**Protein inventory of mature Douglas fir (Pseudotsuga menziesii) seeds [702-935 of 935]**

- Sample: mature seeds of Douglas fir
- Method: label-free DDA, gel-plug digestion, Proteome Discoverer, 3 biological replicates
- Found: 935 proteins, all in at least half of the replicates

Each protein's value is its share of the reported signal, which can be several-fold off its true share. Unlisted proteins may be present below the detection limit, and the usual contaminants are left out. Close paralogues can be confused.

17.6 kDa class I heat shock protein-like (PSME_00023200-RA): 13 ppm; ubiquitin carboxyl-terminal hydrolase 12 isoform X2 (PSME_00008044-RA): 13 ppm, seen in 2 of 3; tubulin alpha chain, putative (PSME_00000844-RA): 13 ppm, seen in 2 of 3; obg-like ATPase 1-like (PSME_00010101-RA): 13 ppm, seen in 2 of 3; 2-oxoglutarate dehydrogenase, mitochondrial (PSME_00018921-RA): 13 ppm, seen in 2 of 3; proteasome subunit alpha (PSME_00015352-RA): 13 ppm; small heat shock protein, chloroplastic-like (PSME_00055648-RA): 13 ppm, seen in 2 of 3; eukaryotic translation initiation factor 2 subunit alpha-like (PSME_00039771-RA): 13 ppm, seen in 2 of 3; probable linoleate 9S-lipoxygenase 5 isoform X1 (PSME_00006851-RA): 13 ppm; monothiol glutaredoxin-S17 (PSME_00051101-RA): 13 ppm, seen in 2 of 3; SEC1 family transport protein SLY1 (PSME_00025796-RA): 13 ppm; T-complex protein 1 subunit zeta (PSME_00001475-RA): 13 ppm; 60S ribosomal protein L14-1 (PSME_00020701-RA): 13 ppm, seen in 2 of 3; not_annotated (PSME_00043118-RA): 12 ppm; GDSL esterase/lipase At5g22810 (PSME_00044726-RA): 12 ppm; probable phospholipid hydroperoxide glutathione peroxidase (PSME_00005642-RA): 12 ppm; probable sarcosine oxidase (PSME_00047699-RA): 12 ppm; ribulose-phosphate 3-epimerase, cytoplasmic isoform (PSME_00032957-RA): 12 ppm; dynamin-related protein 3A (PSME_00009108-RA): 12 ppm, seen in 2 of 3; branchpoint-bridging protein-like (PSME_00023166-RA): 12 ppm, seen in 2 of 3; Rubredoxin family protein (PSME_00024118-RA): 12 ppm; conserved oligomeric Golgi complex subunit 5 (PSME_00039717-RA): 12 ppm.
sucrose synthase 2 (PSME_00001162-RA): 12 ppm, seen in 2 of 3; serine carboxypeptidase-like 42 (PSME_00012288-RA): 12 ppm; basic blue protein-like (PSME_00045591-RA): 12 ppm; RNA polymerase II transcriptional coactivator KIWI (PSME_00046440-RA): 11 ppm, seen in 2 of 3; Mercaptopyruvate sulfurtransferase 1 isoform 3 (PSME_00021737-RA): 11 ppm, seen in 2 of 3; GDSL esterase/lipase At4g16230 (PSME_00011170-RA): 11 ppm, seen in 2 of 3; PSME_00019030-RA: 11 ppm; homogentisate 1,2-dioxygenase (PSME_00051263-RA): 11 ppm, seen in 2 of 3; RAB GTPase homolog B1C (PSME_00013311-RA): 11 ppm, seen in 2 of 3; aspartate aminotransferase, chloroplastic (PSME_00009871-RA): 11 ppm; dolichyl-diphosphooligosaccharide--protein glycosyltransferase subunit STT3B (PSME_00034634-RA): 11 ppm, seen in 2 of 3; peroxisomal membrane protein 11D-like (PSME_00040213-RA): 11 ppm, seen in 2 of 3; 26S protease regulatory subunit 8 homolog A (PSME_00003916-RA): 11 ppm, seen in 2 of 3; dipeptidyl-peptidase 5-like (PSME_00025376-RA): 11 ppm; 60S ribosomal protein L31 (PSME_00053840-RA): 10 ppm; caffeoyl-CoA O-methyltransferase (PSME_00006946-RA): 10 ppm, seen in 2 of 3; cationic peroxidase 1-like (PSME_00047961-RA): 10 ppm; translation initiation factor IF-2, chloroplastic-like (PSME_00013307-RA): 10 ppm; protein fluG isoform X2 (PSME_00054246-RA): 10 ppm; DNA-binding family protein (PSME_00015272-RA): 10 ppm, seen in 2 of 3; Periplasmic beta-glucosidase (PSME_00029794-RA): 10 ppm, seen in 2 of 3; acyl-coenzyme A oxidase 4, peroxisomal (PSME_00006706-RA): 10 ppm.
short-chain dehydrogenase reductase 2a-like (PSME_00006764-RA): 10 ppm, seen in 2 of 3; stem-specific protein TSJT1-like (PSME_00004980-RA): 10 ppm; stomatin-like protein 2, mitochondrial (PSME_00011337-RA): 9.9 ppm, seen in 2 of 3; hsp70-binding protein 1-like (PSME_00000976-RA): 9.9 ppm; isovaleryl-CoA dehydrogenase, mitochondrial (PSME_00034707-RA): 9.9 ppm; ferredoxin--NADP reductase, putative (PSME_00047906-RA): 9.8 ppm; nardilysin (PSME_00010581-RA): 9.8 ppm; caldesmon-like isoform X2 (PSME_00053212-RA): 9.8 ppm, seen in 2 of 3; putative methyltransferase DDB_G0268948 (PSME_00021754-RA): 9.7 ppm; PSME_00026772-RA: 9.6 ppm; L-ascorbate oxidase homolog (PSME_00013997-RA): 9.5 ppm; purple acid phosphatase 23 isoform X2 (PSME_00023140-RA): 9.5 ppm; HMG1/2-like protein (PSME_00012287-RA): 9.5 ppm; thioredoxin H-type-like (PSME_00028000-RA): 9.5 ppm; hydroquinone glucosyltransferase-like (PSME_00002680-RA): 9.5 ppm, seen in 2 of 3; LIM domain-containing protein WLIM1 isoform X1 (PSME_00013768-RA): 9.5 ppm; ras-related protein RABA1f (PSME_00040542-RA): 9.5 ppm, seen in 2 of 3; linoleate 13S-lipoxygenase 3-1, chloroplastic-like (PSME_00035873-RA): 9.4 ppm, seen in 2 of 3; loricrin (PSME_00021851-RA): 9.4 ppm; sucrose-phosphatase 2-like (PSME_00025958-RA): 9.4 ppm; DEAD-box ATP-dependent RNA helicase 38-like (PSME_00002746-RA): 9.3 ppm, seen in 2 of 3; Lipid transfer protein (PSME_00026250-RA): 9.3 ppm.
PSME_00041395-RA: 9.2 ppm, seen in 2 of 3; alpha-galactosidase/alpha-n-acetylgalactosaminidase, putative (PSME_00017189-RA): 9.2 ppm, seen in 2 of 3; PSME_00000323-RA: 9.2 ppm, seen in 2 of 3; RNA polymerase II degradation factor 1-like isoform X3 (PSME_00002451-RA): 9.2 ppm; tropinone reductase homolog At1g07440-like isoform X1 (PSME_00010083-RA): 9.1 ppm, seen in 2 of 3; SNF1-related protein kinase regulatory subunit gamma-1-like (PSME_00017555-RA): 9.1 ppm, seen in 2 of 3; Rab2/RabB-family small GTPase (PSME_00001833-RA): 9.1 ppm; diaminopimelate decarboxylase 1, chloroplastic (PSME_00022113-RA): 9.1 ppm; caleosin isoform X1 (PSME_00040104-RA): 9 ppm, seen in 2 of 3; 60S ribosomal protein L7-2 (PSME_00042409-RA): 9 ppm, seen in 2 of 3; Peroxidase superfamily protein (PSME_00021635-RA): 8.9 ppm, seen in 2 of 3; probable glutathione S-transferase parC (PSME_00022590-RA): 8.8 ppm; ubiquitin carboxyl-terminal hydrolase 6 (PSME_00005491-RA): 8.8 ppm, seen in 2 of 3; signal recognition particle subunit SRP68 (PSME_00029091-RA): 8.8 ppm; serine carboxypeptidase-like 42 (PSME_00010402-RA): 8.7 ppm; probable trans-2-enoyl-CoA reductase, mitochondrial (PSME_00009680-RA): 8.6 ppm; dentin sialophosphoprotein-like isoform X4 (PSME_00004334-RA): 8.6 ppm; valine--tRNA ligase (PSME_00004716-RA): 8.6 ppm; probable polygalacturonase non-catalytic subunit JP650 (PSME_00052218-RA): 8.5 ppm; katanin p60 ATPase-containing subunit A1 (PSME_00026527-RA): 8.5 ppm, seen in 2 of 3; intracellular hyaluronan-binding protein 4 isoform X1 (PSME_00002506-RA): 8.4 ppm, seen in 2 of 3; glucosidase 2 subunit beta isoform X1 (PSME_00008600-RA): 8.4 ppm.
ribose-phosphate pyrophosphokinase 4 isoform X1 (PSME_00002109-RA): 8.4 ppm; CUGBP Elav-like family member 5 (PSME_00017996-RA): 8.4 ppm; PSME_00039708-RA: 8.3 ppm; probable alpha-galactosidase (PSME_00017190-RA): 8.3 ppm, seen in 2 of 3; dynamin-related protein 5A (PSME_00020105-RA): 8.3 ppm; glutamate decarboxylase 1 (PSME_00000104-RA): 8.2 ppm, seen in 2 of 3; 1-aminocyclopropane-1-carboxylate oxidase 5 (PSME_00044853-RA): 8.2 ppm, seen in 2 of 3; heterogeneous nuclear ribonucleoprotein U-like protein 1 isoform X1 (PSME_00041931-RA): 8.1 ppm, seen in 2 of 3; trans-cinnamate 4-monooxygenase (PSME_00010733-RA): 8.1 ppm, seen in 2 of 3; dynamin-related protein 4C-like (PSME_00012066-RA): 8.1 ppm; albumin-2 protein (PSME_00051057-RA): 8.1 ppm; nodal modulator 3 (PSME_00010499-RA): 8 ppm; cysteine-rich receptor-like protein kinase 10 (PSME_00052770-RA): 8 ppm, seen in 2 of 3; purple acid phosphatase superfamily protein (PSME_00025257-RA): 8 ppm, seen in 2 of 3; large proline-rich protein BAG6-like (PSME_00017472-RA): 7.8 ppm; serine hydroxymethyltransferase 3, chloroplastic-like (PSME_00032204-RA): 7.8 ppm, seen in 2 of 3; zinc finger CCCH domain-containing protein 8-like isoform X1 (PSME_00003891-RA): 7.7 ppm; NADH dehydrogenase (PSME_00018681-RA): 7.6 ppm; Ketose-bisphosphate aldolase class-II family protein isoform 1 (PSME_00045996-RA): 7.6 ppm, seen in 2 of 3; succinate-semialdehyde dehydrogenase, mitochondrial isoform X2 (PSME_00024977-RA): 7.5 ppm, seen in 2 of 3; anthranilate synthase alpha subunit 2, chloroplastic isoform X2 (PSME_00000575-RA): 7.5 ppm, seen in 2 of 3; putative cell division cycle ATPase (PSME_00010463-RA): 7.5 ppm.
protein pleiotropic regulatory locus 1 (PSME_00009929-RA): 7.5 ppm; receptor-like protein kinase THESEUS 1 (PSME_00038375-RA): 7.5 ppm, seen in 2 of 3; nucleotide binding protein, putative (PSME_00022143-RA): 7.5 ppm, seen in 2 of 3; trans-cinnamate 4-monooxygenase (PSME_00050089-RA): 7.4 ppm, seen in 2 of 3; protein PEROXIN-4 isoform X1 (PSME_00004841-RA): 7.4 ppm, seen in 2 of 3; UBP1-associated protein 2A-like (PSME_00040305-RA): 7.3 ppm, seen in 2 of 3; far upstream element-binding protein 1-like (PSME_00003708-RA): 7.2 ppm; ADP,ATP carrier protein 1, mitochondrial-like (PSME_00024109-RA): 7.1 ppm; pentatricopeptide repeat-containing protein At1g26460, mitochondrial (PSME_00018420-RA): 7 ppm; probable rhamnogalacturonate lyase B (PSME_00001722-RA): 6.9 ppm; erlin-2-B (PSME_00042482-RA): 6.9 ppm, seen in 2 of 3; linoleate 9S-lipoxygenase 5, chloroplastic-like (PSME_00008869-RA): 6.8 ppm, seen in 2 of 3; Non-specific phospholipase C6 (PSME_00017025-RA): 6.8 ppm, seen in 2 of 3; eukaryotic translation initiation factor 3 subunit K (PSME_00033311-RA): 6.8 ppm; methionine aminopeptidase 2B-like (PSME_00019001-RA): 6.7 ppm, seen in 2 of 3; histone acetyltransferase type B catalytic subunit (PSME_00032667-RA): 6.7 ppm; neutral alpha-glucosidase C isoform X2 (PSME_00014172-RA): 6.7 ppm, seen in 2 of 3; fructose-bisphosphate aldolase class-II protein (PSME_00037112-RA): 6.6 ppm; photosystem I reaction center subunit N, chloroplastic-like (PSME_00049807-RA): 6.6 ppm, seen in 2 of 3; protein couch potato-like (PSME_00038014-RA): 6.6 ppm; oxysterol-binding protein-related protein 4C-like isoform X1 (PSME_00017345-RA): 6.6 ppm; not_annotated (PSME_00053002-RA): 6.5 ppm, seen in 2 of 3.
programmed cell death protein 4-like (PSME_00018060-RA): 6.4 ppm, seen in 2 of 3; nucleoside diphosphate kinase 2, chloroplastic (PSME_00036809-RA): 6.4 ppm; Quinone reductase family protein (PSME_00044559-RA): 6.3 ppm, seen in 2 of 3; transcription factor Pur-alpha 1-like isoform X1 (PSME_00047111-RA): 6.2 ppm; inosine-5'-monophosphate dehydrogenase 2 (PSME_00039500-RA): 6.1 ppm; internal alternative NAD(P)H-ubiquinone oxidoreductase A1, mitochondrial-like (PSME_00025842-RA): 6.1 ppm, seen in 2 of 3; probable inactive receptor kinase At5g10020 (PSME_00007744-RA): 6.1 ppm; heterogeneous nuclear ribonucleoprotein A2 homolog 1 (PSME_00041420-RA): 6.1 ppm; bifunctional epoxide hydrolase 2 (PSME_00007495-RA): 6.1 ppm; serine/threonine-protein phosphatase PP1 isoform X1 (PSME_00034584-RA): 6 ppm; grpE protein homolog, mitochondrial isoform X1 (PSME_00033403-RA): 6 ppm, seen in 2 of 3; DNA damage-binding protein 1 (PSME_00002123-RA): 6 ppm; Proteasome inhibitor-related (PSME_00033350-RA): 6 ppm, seen in 2 of 3; NADH dehydrogenase (PSME_00017169-RA): 6 ppm, seen in 2 of 3; small nuclear ribonucleoprotein-associated proteins B and B' (PSME_00053009-RA): 6 ppm; probable nucleolar protein 5-2 (PSME_00000450-RA): 6 ppm, seen in 2 of 3; benzyl alcohol O-benzoyltransferase-like (PSME_00054702-RA): 6 ppm, seen in 2 of 3; allantoate deiminase (PSME_00030435-RA): 5.9 ppm, seen in 2 of 3; putative glucose-6-phosphate 1-epimerase (PSME_00020211-RA): 5.9 ppm; elongation factor 1-gamma 2-like (PSME_00008845-RA): 5.7 ppm, seen in 2 of 3; chalcone synthase 1 (PSME_00031000-RA): 5.7 ppm; formation of crista junctions protein 1-like isoform X2 (PSME_00008130-RA): 5.7 ppm.
uninformative (PSME_00012746-RA): 5.7 ppm, seen in 2 of 3; ATP-dependent RNA helicase DBP2-like (PSME_00010735-RA): 5.6 ppm, seen in 2 of 3; Acyl-activating enzyme 7 (PSME_00047097-RA): 5.6 ppm, seen in 2 of 3; Chain A family protein (PSME_00018524-RA): 5.6 ppm, seen in 2 of 3; AAA-type ATPase family protein (PSME_00006163-RA): 5.6 ppm, seen in 2 of 3; probable histone H2A.2 (PSME_00000143-RA): 5.6 ppm; CAS1_BOVIN: 5.5 ppm; glutathione S-transferase U17-like (PSME_00055362-RA): 5.5 ppm, seen in 2 of 3; probable xyloglucan endotransglucosylase/hydrolase protein 10 (PSME_00049876-RA): 5.5 ppm, seen in 2 of 3; glyoxylate/succinic semialdehyde reductase 1 (PSME_00047769-RA): 5.5 ppm, seen in 2 of 3; succinate dehydrogenase subunit 5, mitochondrial (PSME_00025367-RA): 5.5 ppm, seen in 2 of 3; methylcrotonoyl-CoA carboxylase beta chain, mitochondrial (PSME_00047486-RA): 5.2 ppm; indole-3-acetate O-methyltransferase 1-like (PSME_00008955-RA): 5.2 ppm, seen in 2 of 3; GRF1-interacting factor 1-like isoform X1 (PSME_00005904-RA): 5.1 ppm, seen in 2 of 3; hexokinase (PSME_00027039-RA): 5.1 ppm; patellin-3-like isoform X1 (PSME_00010813-RA): 5 ppm, seen in 2 of 3; zinc finger protein GIS2 (PSME_00019987-RA): 4.9 ppm, seen in 2 of 3; probable linoleate 9S-lipoxygenase 5 isoform X1 (PSME_00017953-RA): 4.9 ppm, seen in 2 of 3; 40S ribosomal protein S25-2-like (PSME_00018601-RA): 4.8 ppm; phosphoenolpyruvate carboxykinase (PSME_00002358-RA): 4.7 ppm, seen in 2 of 3; endoplasmic reticulum-Golgi intermediate compartment protein 3 (PSME_00009207-RA): 4.7 ppm; GEM-like protein 5 (PSME_00024380-RA): 4.6 ppm, seen in 2 of 3.
transcription elongation factor SPT6 (PSME_00003063-RA): 4.5 ppm; Xyloglucan endotransglucosylase/hydrolase protein 32 isoform 1 (PSME_00033686-RA): 4.5 ppm, seen in 2 of 3; glycine cleavage system H protein 2, mitochondrial (PSME_00000547-RA): 4.4 ppm, seen in 2 of 3; hydroxyacylglutathione hydrolase cytoplasmic (PSME_00020934-RA): 4.4 ppm, seen in 2 of 3; proline synthase co-transcribed bacterial homolog protein isoform X2 (PSME_00001470-RA): 4.4 ppm; AP-2 complex subunit alpha-1 (PSME_00007847-RA): 4.3 ppm; probable methionine--tRNA ligase (PSME_00018978-RA): 4.3 ppm, seen in 2 of 3; neurofilament heavy polypeptide-like (PSME_00053056-RA): 4.3 ppm; ATP-dependent Clp protease proteolytic subunit 2, mitochondrial-like (PSME_00018691-RA): 4.2 ppm; expansin-A10 (PSME_00052223-RA): 4.2 ppm, seen in 2 of 3; eukaryotic translation initiation factor 4E-1-like (PSME_00017503-RA): 4.1 ppm, seen in 2 of 3; GTP-binding protein YPTM2 (PSME_00004104-RA): 4 ppm, seen in 2 of 3; proton pump-interactor 1 (PSME_00042086-RA): 3.9 ppm; 3-dehydrosphinganine reductase TSC10A-like (PSME_00006327-RA): 3.9 ppm, seen in 2 of 3; cleavage and polyadenylation specificity factor subunit 3-I (PSME_00034011-RA): 3.9 ppm; DNA ligase 1 (PSME_00025634-RA): 3.9 ppm, seen in 2 of 3; putative 3,4-dihydroxy-2-butanone kinase (PSME_00042848-RA): 3.8 ppm, seen in 2 of 3; major allergen Pru ar 1 (PSME_00053481-RA): 3.8 ppm, seen in 2 of 3; xylulose kinase-like isoform X3 (PSME_00039505-RA): 3.7 ppm, seen in 2 of 3; light-regulated protein (PSME_00049784-RA): 3.7 ppm, seen in 2 of 3; AP-4 complex subunit mu, partial (PSME_00034743-RA): 3.7 ppm, seen in 2 of 3; peroxidase 41-like (PSME_00017414-RA): 3.7 ppm, seen in 2 of 3.
stress-related protein-like (PSME_00024827-RA): 3.6 ppm; 17.4 kDa class III heat shock protein (PSME_00055729-RA): 3.5 ppm, seen in 2 of 3; not_annotated (PSME_00026049-RA): 3.5 ppm, seen in 2 of 3; serine carboxypeptidase 1 (PSME_00003922-RA): 3.5 ppm, seen in 2 of 3; 26S proteasome non-ATPase regulatory subunit 6 (PSME_00005592-RA): 3.4 ppm, seen in 2 of 3; LOW QUALITY PROTEIN: lysine-specific histone demethylase 1 homolog 3 (PSME_00032339-RA): 3.4 ppm, seen in 2 of 3; dr1-associated corepressor isoform X2 (PSME_00045762-RA): 3.4 ppm, seen in 2 of 3; probable dolichyl-diphosphooligosaccharide--protein glycosyltransferase subunit 3B (PSME_00003885-RA): 3.3 ppm, seen in 2 of 3; tRNA-dihydrouridine(47) synthase (PSME_00017110-RA): 3.3 ppm, seen in 2 of 3; probable inactive serine/threonine-protein kinase scy1 (PSME_00013198-RA): 3.2 ppm, seen in 2 of 3; nascent polypeptide-associated complex subunit alpha-like protein 1 (PSME_00019388-RA): 3.1 ppm; phosphoinositide phospholipase C 2 (PSME_00033129-RA): 3.1 ppm; 1-aminocyclopropane-1-carboxylate oxidase 3 (PSME_00039022-RA): 3 ppm, seen in 2 of 3; V-type proton ATPase subunit a3 (PSME_00002523-RA): 2.9 ppm, seen in 2 of 3; 7-deoxyloganetin glucosyltransferase-like (PSME_00024124-RA): 2.7 ppm, seen in 2 of 3; ankyrin repeat and SAM domain-containing protein 6 isoform X1 (PSME_00042998-RA): 2.7 ppm, seen in 2 of 3; probable phenylalanine--tRNA ligase beta subunit (PSME_00004321-RA): 2.6 ppm, seen in 2 of 3; probable adenylate kinase 1, chloroplastic (PSME_00007380-RA): 2.5 ppm, seen in 2 of 3; phosphoenolpyruvate carboxykinase (PSME_00005174-RA): 2.5 ppm, seen in 2 of 3; Raffinose synthase family protein isoform 3 (PSME_00001319-RA): 2.5 ppm; aromatic amino acid hydroxylase, partial (PSME_00003116-RA): 2.4 ppm, seen in 2 of 3; mitochondrial import receptor subunit TOM20-like (PSME_00052990-RA): 2.4 ppm, seen in 2 of 3.
non-specific phospholipase C4 isoform X1 (PSME_00052033-RA): 2.4 ppm, seen in 2 of 3; bifunctional protein FolD 2 (PSME_00016739-RA): 2.3 ppm, seen in 2 of 3; Interactor of constitutive active ROPs 2 (PSME_00011219-RA): 2 ppm; proteasome subunit alpha type, putative (PSME_00017072-RA): 1.9 ppm, seen in 2 of 3; isoflavone reductase-like protein (PSME_00044715-RA): 1.9 ppm, seen in 2 of 3; 4-hydroxy-tetrahydrodipicolinate synthase, chloroplastic-like (PSME_00018127-RA): 1.9 ppm, seen in 2 of 3; cytochrome P450 71A1-like (PSME_00048240-RA): 1.7 ppm, seen in 2 of 3; ras-related protein RABC1 (PSME_00042573-RA): 1.6 ppm, seen in 2 of 3; retinol dehydrogenase 12-like (PSME_00028178-RA): 1.4 ppm; 60S ribosomal protein L3 (PSME_00045974-RA): 1.3 ppm, seen in 2 of 3; CCR4-NOT transcription complex subunit 1-like (PSME_00003288-RA): 1.2 ppm, seen in 2 of 3; Plasma membrane (PSME_00000034-RA): 1.2 ppm, seen in 2 of 3; vacuolar-sorting receptor 1-like (PSME_00026983-RA): 1.2 ppm, seen in 2 of 3; (DL)-glycerol-3-phosphatase 2 isoform X1 (PSME_00018556-RA): 1.1 ppm, seen in 2 of 3.